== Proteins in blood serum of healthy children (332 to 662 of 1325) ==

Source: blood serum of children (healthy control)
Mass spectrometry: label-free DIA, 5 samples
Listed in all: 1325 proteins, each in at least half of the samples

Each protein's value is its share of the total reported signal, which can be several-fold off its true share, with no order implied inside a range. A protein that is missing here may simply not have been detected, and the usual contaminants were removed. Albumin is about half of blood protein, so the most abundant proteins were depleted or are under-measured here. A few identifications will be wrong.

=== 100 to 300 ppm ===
symbol	description
GABARAPL2	Gamma-aminobutyric acid receptor-associated protein-like 2
GOLPH3	Golgi phosphoprotein 3
NEK9	Serine/threonine-protein kinase Nek9
PXDN	Peroxidasin homolog
RAB27B	Ras-related protein Rab-27B
ROCK2	Rho-associated protein kinase 2
RPL12	Large ribosomal subunit protein uL11
SEC16A	Protein transport protein Sec16A
YWHAZ	14-3-3 protein zeta/delta

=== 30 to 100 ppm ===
gene_name	protein_name
ABCF1	ATP-binding cassette sub-family F member 1
ACP5	Tartrate-resistant acid phosphatase type 5
ACTR2	Actin-related protein 2
ACYP1	Acylphosphatase-1
ADH5	Alcohol dehydrogenase class-3
ADISSP	Adipose-secreted signaling protein
AGFG1	Arf-GAP domain and FG repeat-containing protein 1
AGR3	Anterior gradient protein 3
AHSA1	Activator of 90 kDa heat shock protein ATPase homolog 1
AIF1	Allograft inflammatory factor 1
AIMP1	Aminoacyl tRNA synthase complex-interacting multifunctional protein 1
ALDH1A1	Aldehyde dehydrogenase 1A1
ANGPT1	Angiopoietin-1
ANXA1	Annexin A1
ANXA2P2/ANXA2	Putative annexin A2-like protein
ANXA5	Annexin A5
AP2A1	AP-2 complex subunit alpha-1
AP2B1	AP-2 complex subunit beta
APEX1	DNA repair nuclease/redox regulator APEX1
ARF6	ADP-ribosylation factor 6
ARG1	Arginase-1
ARHGAP1	Rho GTPase-activating protein 1
ARHGAP18	Rho GTPase-activating protein 18
ARHGEF1	Rho guanine nucleotide exchange factor 1
ARHGEF7	Rho guanine nucleotide exchange factor 7
ART3	Ecto-ADP-ribosyltransferase 3
ATP5F1B	ATP synthase F(1) complex subunit beta, mitochondrial
ATP6V1C1	V-type proton ATPase subunit C 1
ATRN	Attractin
BACC1	BPTF-associated chromatin complex component 1
BASP1	Brain acid soluble protein 1
BCAP31	B-cell receptor-associated protein 31
BIN2	Bridging integrator 2
BLMH	Bleomycin hydrolase
BPI	Bactericidal permeability-increasing protein
BZW1	eIF5-mimic protein 2
C1RL	Complement C1r subcomponent-like protein
C3orf85	Uncharacterized protein C3orf85
C6	Complement component C6
C7orf25	UPF0415 protein C7orf25
C8B	Complement component C8 beta chain
CA1	Carbonic anhydrase 1
CA13	Carbonic anhydrase 13
CA4	Carbonic anhydrase 4
CALU	Calumenin
CAMP	Cathelicidin antimicrobial peptide
CAND1	Cullin-associated NEDD8-dissociated protein 1
CAPG	Macrophage-capping protein
CAPN2	Calpain-2 catalytic subunit
CAPNS1	Calpain small subunit 1
CARS1	Cysteine--tRNA ligase, cytoplasmic
CAST	Calpastatin
CAVIN2	Caveolae-associated protein 2
CBX3	Chromobox protein homolog 3
CCDC25	Coiled-coil domain-containing protein 25
CD2AP	CD2-associated protein
CDC37	Hsp90 co-chaperone Cdc37
CDC42	Cell division control protein 42 homolog
CDH5	Cadherin-5
CELF2	CUGBP Elav-like family member 2
CFI	Complement factor I
CHI3L1	Chitinase-3-like protein 1
CHMP4A	Charged multivesicular body protein 4a
CLIC1	Chloride intracellular channel protein 1
CLIP2	CAP-Gly domain-containing linker protein 2
CMPK1	UMP-CMP kinase
CNDP1	Beta-Ala-His dipeptidase
CNPY3	Protein canopy homolog 3
COL10A1	Collagen alpha-1(X) chain
COL16A1	Collagen alpha-1(XVI) chain
COL1A2	Collagen alpha-2(I) chain
COL5A1	Collagen alpha-1(V) chain
CPN1	Carboxypeptidase N catalytic chain
CPN2	Carboxypeptidase N subunit 2
CPSF6	Cleavage and polyadenylation specificity factor subunit 6
CRP	C-reactive protein
CSK	Tyrosine-protein kinase CSK
CST6	Cystatin-M
CTSH	Pro-cathepsin H
CTTN	Src substrate cortactin
DAB2	Disabled homolog 2
DARS1	Aspartate--tRNA ligase, cytoplasmic
DBNL	Drebrin-like protein
DCN	Decorin
DDX46	Probable ATP-dependent RNA helicase DDX46
DENR	Density-regulated protein
DLST	Dihydrolipoyllysine-residue succinyltransferase component of 2-oxoglutarate dehydrogenase complex, mitochondrial
DNAJA2	DnaJ homolog subfamily A member 2
DNAJB11	DnaJ homolog subfamily B member 11
DNAJC7	DnaJ homolog subfamily C member 7
DOK3	Docking protein 3
DSTN	Destrin
DTD1	D-aminoacyl-tRNA deacylase 1
EEF1A1/EEF1A1P5	Elongation factor 1-alpha 1
EEF2	Elongation factor 2
EHD2	EH domain-containing protein 2
EIF1AY/EIF1AX	Eukaryotic translation initiation factor 1A, Y-chromosomal
EIF2AK2	Interferon-induced, double-stranded RNA-activated protein kinase
EIF2S3	Eukaryotic translation initiation factor 2 subunit 3
EIF3B	Eukaryotic translation initiation factor 3 subunit B
EIF3L	Eukaryotic translation initiation factor 3 subunit L
EIF4B	Eukaryotic translation initiation factor 4B
EIF4H	Eukaryotic translation initiation factor 4H
ELN	Elastin
ENSA	Alpha-endosulfine
EPB41	Protein 4.1
ESYT1	Extended synaptotagmin-1
EZR	Ezrin
F13B	Coagulation factor XIII B chain
F8	Coagulation factor VIII
FABP4	Fatty acid-binding protein, adipocyte
FAM107B	Protein FAM107B
FAM114A2	Protein FAM114A2
FAM184A	Protein FAM184A
FBLN1	Fibulin-1
FER	Tyrosine-protein kinase Fer
FGL1	Fibrinogen-like protein 1
FGL2	Fibroleukin
FKBP1A	Peptidyl-prolyl cis-trans isomerase FKBP1A
FNBP1	Formin-binding protein 1
FUS	RNA-binding protein FUS
GGA1	ADP-ribosylation factor-binding protein GGA1
GGCT	Gamma-glutamylcyclotransferase
GKN1	Gastrokine-1
GLG1	Golgi apparatus protein 1
GLRX3	Glutaredoxin-3
GMFG	Glia maturation factor gamma
GNAT1	Guanine nucleotide-binding protein G(t) subunit alpha-1
GNG11	Guanine nucleotide-binding protein G(I)/G(S)/G(O) subunit gamma-11
GNPTG	N-acetylglucosamine-1-phosphotransferase subunit gamma
GP1BA	Platelet glycoprotein Ib alpha chain
GPLD1	Phosphatidylinositol-glycan-specific phospholipase D
GPX5	Epididymal secretory glutathione peroxidase
GRAP2	GRB2-related adapter protein 2
HBD	Hemoglobin subunit delta
HDGF	Hepatoma-derived growth factor
HGS	Hepatocyte growth factor-regulated tyrosine kinase substrate
HINT1	Adenosine 5'-monophosphoramidase HINT1
HLTF	Helicase-like transcription factor
HMGB1	High mobility group protein B1
HNRNPA1	Heterogeneous nuclear ribonucleoprotein A1
HNRNPA2B1	Heterogeneous nuclear ribonucleoproteins A2/B1
HNRNPA3	Heterogeneous nuclear ribonucleoprotein A3
HNRNPC	Heterogeneous nuclear ribonucleoproteins C1/C2
HNRNPDL	Heterogeneous nuclear ribonucleoprotein D-like
HNRNPK	Heterogeneous nuclear ribonucleoprotein K
HNRNPU	Heterogeneous nuclear ribonucleoprotein U
HSP90AA1	Heat shock protein HSP 90-alpha
HSP90B1	Endoplasmin
HSPA1A/HSPA1B	Heat shock 70 kDa protein 1A
HSPA8	Heat shock cognate 71 kDa protein
HSPB1	Heat shock protein beta-1
HSPE1	10 kDa heat shock protein, mitochondrial
HSPG2	Basement membrane-specific heparan sulfate proteoglycan core protein
HYOU1	Hypoxia up-regulated protein 1
IGFBP6	Insulin-like growth factor-binding protein 6
IGFBP7	Insulin-like growth factor-binding protein 7
IGHV3-73	Immunoglobulin heavy variable 3-73
IGHV3-74	Immunoglobulin heavy variable 3-74
IGHV4-28	Immunoglobulin heavy variable 4-28
IGHV6-1	Immunoglobulin heavy variable 6-1
IGKV2D-29/IGKV2-29	Immunoglobulin kappa variable 2D-29
IGLC3	Immunoglobulin lambda constant 3
IGLC7	Immunoglobulin lambda constant 7
IGLL1	Immunoglobulin lambda-like polypeptide 1
IGLV7-43	Immunoglobulin lambda variable 7-43
IL36G	Interleukin-36 gamma
ILF3	Interleukin enhancer-binding factor 3
INF2	Inverted formin-2
IQGAP1	Ras GTPase-activating-like protein IQGAP1
IQGAP2	Ras GTPase-activating-like protein IQGAP2
IRAG1	Inositol 1,4,5-triphosphate receptor associated 1
IST1	IST1 homolog
JCHAIN	Immunoglobulin J chain
JUP	Junction plakoglobin
KRAS	GTPase KRas
LAMB1	Laminin subunit beta-1
LCAT	Phosphatidylcholine-sterol acyltransferase
LCP1	Plastin-2
LCP2	Lymphocyte cytosolic protein 2
LDHA	L-lactate dehydrogenase A chain
LDHB	L-lactate dehydrogenase B chain
LGALS3	Galectin-3
LGALS3BP	Galectin-3-binding protein
LMNA	Prelamin-A/C
LPA	Apolipoprotein(a)
LRRFIP2	Leucine-rich repeat flightless-interacting protein 2
MAGED2	Melanoma-associated antigen D2
MAN1A1	Mannosyl-oligosaccharide 1,2-alpha-mannosidase IA
MAPRE1	Microtubule-associated protein RP/EB family member 1
MARCKS	Myristoylated alanine-rich C-kinase substrate
MB	Myoglobin
MBL2	Mannose-binding protein C
MDH1	Malate dehydrogenase, cytoplasmic
MESD	LRP chaperone MESD
MGAT1	Alpha-1,3-mannosyl-glycoprotein 2-beta-N-acetylglucosaminyltransferase
MICAL2	[F-actin]-monooxygenase MICAL2
MLEC	Malectin
MOSPD2	Motile sperm domain-containing protein 2
MPO	Myeloperoxidase
MPP1	55 kDa erythrocyte membrane protein
MTDH	Protein LYRIC
MYCBP2	E3 ubiquitin-protein ligase MYCBP2
MYL12B/MYL12A	Myosin regulatory light chain 12B
MYLK	Myosin light chain kinase, smooth muscle
MYO9B	Unconventional myosin-IXb
MYOC	Myocilin
NACA	Nascent polypeptide-associated complex subunit alpha, muscle-specific form
NARS1	Asparagine--tRNA ligase, cytoplasmic
NCF1	Neutrophil cytosol factor 1
NCF2	Neutrophil cytosol factor 2
NCK1	SH2/SH3 adapter protein NCK1
NEDD8	Ubiquitin-like protein NEDD8
NHERF1	Na(+)/H(+) exchange regulatory cofactor NHE-RF1
NMT1	Glycylpeptide N-tetradecanoyltransferase 1
NPC2	NPC intracellular cholesterol transporter 2
NPNT	Nephronectin
NUCB2	Nucleobindin-2
NUSAP1	Nucleolar and spindle-associated protein 1
OGN	Mimecan
OTUD6B	Deubiquitinase OTUD6B
OXR1	Oxidation resistance protein 1
P0DOX7	Immunoglobulin kappa light chain
PABPC1	Polyadenylate-binding protein 1
PACSIN2	Protein kinase C and casein kinase substrate in neurons protein 2
PADI4	Protein-arginine deiminase type-4
PAM	Peptidyl-glycine alpha-amidating monooxygenase
PBRM1	Protein polybromo-1
PCBP2	Poly(rC)-binding protein 2
PCNP	PEST proteolytic signal-containing nuclear protein
PCYOX1	Prenylcysteine oxidase 1
PDAP1	28 kDa heat- and acid-stable phosphoprotein
PDIA4	Protein disulfide-isomerase A4
PDLIM1	PDZ and LIM domain protein 1
PGLYRP2	N-acetylmuramoyl-L-alanine amidase
PIGR	Polymeric immunoglobulin receptor
PIP4K2A	Phosphatidylinositol 5-phosphate 4-kinase type-2 alpha
PLEC	Plectin
PLS1	Plastin-1
PPIL3	Peptidyl-prolyl cis-trans isomerase-like 3
PRKCSH	Glucosidase 2 subunit beta
PROZ	Vitamin K-dependent protein Z
PSIP1	PC4 and SFRS1-interacting protein
PSMC5	26S proteasome regulatory subunit 8
PSMD9	26S proteasome non-ATPase regulatory subunit 9
PTBP1	Polypyrimidine tract-binding protein 1
PTGDS	Prostaglandin-H2 D-isomerase
PTK2	Focal adhesion kinase 1
PTPN12	Tyrosine-protein phosphatase non-receptor type 12
PTPN6	Tyrosine-protein phosphatase non-receptor type 6
QKI	KH domain-containing RNA-binding protein QKI
RAB11B	Ras-related protein Rab-11B
RAB2A	Ras-related protein Rab-2A
RAB6A	Ras-related protein Rab-6A
RAB6B	Ras-related protein Rab-6B
RAD23B	UV excision repair protein RAD23 homolog B
RANBP1	Ran-specific GTPase-activating protein
RASGRP2	RAS guanyl-releasing protein 2
RBM38	RNA-binding protein 38
RBMX	RNA-binding motif protein, X chromosome
RDX	Radixin
RNASE2	Non-secretory ribonuclease
RNASE3	Eosinophil cationic protein
RPL23A	Large ribosomal subunit protein uL23
RPS3A	Small ribosomal subunit protein eS1
RPS8	Small ribosomal subunit protein eS8
RPSA2/RPSA	Small ribosomal subunit protein uS2B
SAMD9L	Sterile alpha motif domain-containing protein 9-like
SAR1A	Small COPII coat GTPase SAR1A
SBDS	Ribosome maturation protein SBDS
SEMG1	Semenogelin-1
SEMG2	Semenogelin-2
SEPTIN11	Septin-11
SEPTIN7	Septin-7
SERPINA12	Serpin A12
SERPINA4	Kallistatin
SERPINA6	Corticosteroid-binding globulin
SGTA	Small glutamine-rich tetratricopeptide repeat-containing protein alpha
SH3BGRL	Adapter SH3BGRL
SH3KBP1	SH3 domain-containing kinase-binding protein 1
SLC39A10	Zinc transporter ZIP10
SMAP2	Stromal membrane-associated protein 2
SND1	Staphylococcal nuclease domain-containing protein 1
SNX12	Sorting nexin-12
SPECC1	Cytospin-B
SPTBN5	Spectrin beta chain, non-erythrocytic 5
SSB	Lupus La protein
STAM	Signal transducing adapter molecule 1
STK10	Serine/threonine-protein kinase 10
STK26	Serine/threonine-protein kinase 26
SYK	Tyrosine-protein kinase SYK
TAGLN	Transgelin
TALDO1	Transaldolase
TAX1BP3	Tax1-binding protein 3
TBC1D23	TBC1 domain family member 23
THBS4	Thrombospondin-4
TPI1	Triosephosphate isomerase
TPT1	Translationally-controlled tumor protein
TUBA1A	Tubulin alpha-1A chain
TUBB	Tubulin beta chain
TWF2	Twinfilin-2
UBE2M	NEDD8-conjugating enzyme Ubc12
UBE2O	(E3-independent) E2 ubiquitin-conjugating enzyme
UBE2V2	Ubiquitin-conjugating enzyme E2 variant 2
UFC1	Ubiquitin-fold modifier-conjugating enzyme 1
VAPB	Vesicle-associated membrane protein-associated protein B/C
VASP	Vasodilator-stimulated phosphoprotein
VAT1	Synaptic vesicle membrane protein VAT-1 homolog
VIM	Vimentin
VTA1	Vacuolar protein sorting-associated protein VTA1 homolog
WARS1	Tryptophan--tRNA ligase, cytoplasmic
WAS	Actin nucleation-promoting factor WAS
WASHC2A/WASHC2C	WASH complex subunit 2A
WDR1	WD repeat-containing protein 1
WDR44	WD repeat-containing protein 44
WFDC1	WAP four-disulfide core domain protein 1
WIPF1	WAS/WASL-interacting protein family member 1
XRCC6	X-ray repair cross-complementing protein 6
YBX1	Y-box-binding protein 1
ZYX	Zyxin

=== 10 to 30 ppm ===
gene_name	description
EIF3G	Eukaryotic translation initiation factor 3 subunit G
SPARCL1	SPARC-like protein 1